Hspa4 Heat shock 70 kDa protein 4 in Rattus norvegicus

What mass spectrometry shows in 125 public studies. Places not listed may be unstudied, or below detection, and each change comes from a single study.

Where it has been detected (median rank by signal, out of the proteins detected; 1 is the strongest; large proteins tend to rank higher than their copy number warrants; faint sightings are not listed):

• neurointermediate lobe of pituitary	#36 of 7400 (2 studies, 29 to 43)
• heart primordium	#64 of 7200 (1 study)
• ependymal cells	#32 of 1100 (1 study)
• primitive heart tube	#97 of 7100 (1 study)
• medial prefrontal cortex	#85 of 4500 (1 study)
• spermatids	#85 of 4200 (1 study)
• spermatocytes	#93 of 4300 (1 study)
• INS-1 cells	#120 of 5000 (1 study)
• visual cortex	#75 of 1900 (1 study)
• INS-1 832/13 cells	#100 of 3200 (1 study)
• cortical neurons	#100 of 3300 (2 studies, 77 to 130)
• lateral septum	#110 of 3800 (1 study)
• oligodendrocyte precursor cells	#110 of 3400 (1 study)
• Sertoli cells	#130 of 4400 (1 study)
• cardiac fibroblasts	#110 of 2800 (1 study)
• INS-1E cells	#180 of 6300 (2 studies, 29 to 330)
• cardiomyocytes	#140 of 3500 (4 studies, 57 to 620)
• R28 cells	#160 of 4200 (1 study)
• cultured neuronal cells	#200 of 6300 (1 study)
• medial amygdala	#170 of 4500 (1 study)
• frontal cortex	#200 of 5800 (2 studies, 110 to 290)
• cardiomyocyte-neuron co-culture	#130 of 2500 (1 study)
• right atrium	#200 of 5700 (1 study)
• hippocampus	#170 of 4000 (11 studies, middle half 99 to 200)
• left atrium	#210 of 5600 (1 study)
• PC12 cells	#180 of 3600 (3 studies, 57 to 220)
• ovary	#160 of 2400 (1 study)
• neocortex	#190 of 3300 (1 study)
• nucleus accumbens	#270 of 5900 (2 studies, 110 to 440)
• cerebellar white matter	#250 of 4900 (1 study)
• RCS cells	#220 of 3400 (1 study)
• trigeminal ganglion	#260 of 4800 (1 study)
• astrocytes	#180 of 2200 (2 studies, 130 to 230)
• left ventricle	#290 of 5400 (1 study)
• cerebellum molecular layer	#300 of 5100 (1 study)
• NR8383 macrophages	#160 of 1300 (1 study)
• spinal cord	#330 of 5500 (4 studies, 190 to 590)
• heart ventricle	#240 of 2100 (1 study)
• cerebral cortex	#320 of 3900 (1 study)
• NR8383 cells	#310 of 3700 (2 studies, 170 to 460)
• cochlea	#250 of 2000 (1 study)
• brain	#320 of 3200 (9 studies, middle half 160 to 390)
• retina	#130 of 520 (2 studies, 120 to 140)
• submandibular gland	#410 of 4700 (1 study)
• C6 cells	#200 of 1100 (2 studies, 180 to 220)
• colon	#260 of 1800 (1 study)
• right ventricle	#350 of 3200 (2 studies, 310 to 380)
• cerebrospinal fluid	#200 of 990 (1 study)
• testis	#360 of 3000 (4 studies, 320 to 380)
• prostate	#450 of 3900 (1 study)
• heart left ventricle	#420 of 3300 (5 studies, 110 to 670)
• tibialis anterior muscle	#190 of 640 (1 study)
• liver microtissues	#230 of 880 (1 study)
• spleen	#400 of 2600 (1 study)
• atrial cardiomyocytes	#520 of 4400 (1 study)
• spinal dorsal horn	#330 of 1700 (1 study)
• lung	#600 of 5100 (3 studies, 550 to 670)
• kidney	#540 of 4000 (6 studies, 520 to 600)
• plantaris muscle	#290 of 1100 (1 study)
• bone marrow mesenchymal stromal cells	#810 of 7300 (1 study)
• heart	#460 of 2100 (13 studies, middle half 320 to 480)
• kidney tubules	#800 of 5900 (1 study)
• bronchoalveolar lavage fluid	#230 of 470 (1 study)
• muscle	#440 of 1400 (1 study)
• liver	#660 of 3000 (14 studies, middle half 560 to 850)
• skeletal muscle	#620 of 2600 (2 studies, 560 to 680)
• skin	#350 of 780 (1 study)
• glomerulus	#1100 of 6200 (1 study)
• primary hepatocytes	#800 of 2200 (1 study)
• urine	#950 of 1900 (1 study)

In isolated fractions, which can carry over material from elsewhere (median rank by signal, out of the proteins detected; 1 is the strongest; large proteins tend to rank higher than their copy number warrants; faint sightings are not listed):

• prefrontal cortex, synaptosol	#14 of 850 (1 study)
• prefrontal cortex, cytosol	#26 of 1200 (2 studies, 26 to 27)
• prefrontal cortex, non-synaptic mitochondria	#28 of 960 (1 study)
• cultured neurons, membranes	#49 of 2300 (1 study)
• hippocampus, synaptoneurosomes	#89 of 3800 (1 study)
• INS-1E cells, cytoplasm	#140 of 6800 (1 study)
• frontal cortex, synaptosomes	#170 of 6700 (1 study)
• PC12 cells, culture medium	#100 of 1600 (2 studies, 68 to 140)
• prefrontal cortex, synaptosomes	#140 of 1800 (1 study)
• NR8383 cells, culture medium	#100 of 780 (1 study)
• neonatal ventricular myocytes, culture medium	#110 of 620 (1 study)
• striatum, membranes	#210 of 2400 (1 study)
• cultured neuronal cells, culture medium	#250 of 2900 (1 study)
• cardiomyocytes, membranes and myofilaments	#200 of 1500 (1 study)
• L6 myoblasts, membranes	#510 of 6200 (1 study)
• C6 cells, culture medium	#160 of 630 (1 study)
• right ventricle, mitochondria	#330 of 2500 (1 study)
• hippocampus, synaptosomes	#330 of 2100 (1 study)
• outer renal cortex, depleted of abundant proteins	#320 of 1500 (1 study)
• juxtamedullary renal cortex, depleted of abundant proteins	#350 of 1500 (1 study)
• liver, microsomes	#850 of 5400 (1 study)
• INS-1E cells, membranes	#1500 of 9300 (1 study)
• INS-1E cells, nucleus	#2100 of 9300 (1 study)

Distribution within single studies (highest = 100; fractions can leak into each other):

• testis 100, kidney 85, lung 58, skeletal muscle 49
• fractions of INS-1E cells: cytoplasm 100, whole 33, membranes 6, nucleus 4

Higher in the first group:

• membrane-enriched fraction of rat L6 myoblast cell line differentiated into myotubes; 3 days of differentiation vs undifferentiated myoblasts: 1.6x (n=3)
• membrane-enriched fraction of rat L6 myoblast cell line differentiated into myotubes; 7-day myotubes vs undifferentiated myoblasts: 1.8x (n=3)

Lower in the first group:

• hearts of young Sprague-Dawley rats, males and females pooled; doxorubicin vs saline: 2x (n=6)

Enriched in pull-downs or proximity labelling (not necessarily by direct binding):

• streptavidin pull-downs from adult rat cardiomyocytes expressing Cavβ2b-V5-APEX2, treated with biotin-phenol; biotinylated (+H2O2) vs non-activated (-H2O2) Cavβ2b-APEX2 pull-down: quantified only in with H2O2 (n=3)

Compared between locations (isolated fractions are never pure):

• Rattus norvegicus brain; synaptic vesicle fraction vs synaptosome fraction: 89x lower (n=3)
• Rattus norvegicus; brain vs liver: 1.9x higher (n=3)
• Rattus norvegicus INS-1E cells; cytoplasm vs total lysate: 2.2x higher (n=3)
• Rattus norvegicus INS-1E cells; membrane fraction vs total lysate: 7.3x lower (n=3)
• Rattus norvegicus INS-1E cells; nucleus vs total lysate: 8x lower (n=3)
• Rattus norvegicus; liver vs brain: 2.3x lower (n=8, technical repeats)
• Rattus norvegicus; lung vs kidney: 1.6x lower (n=4)
• Rattus norvegicus; leg muscle vs kidney: 1.6x lower (n=4)
• Rattus norvegicus; testis vs liver, both fresh frozen: 2x higher (n=4)
• Rattus norvegicus; testis vs liver: 1.7x higher (n=3)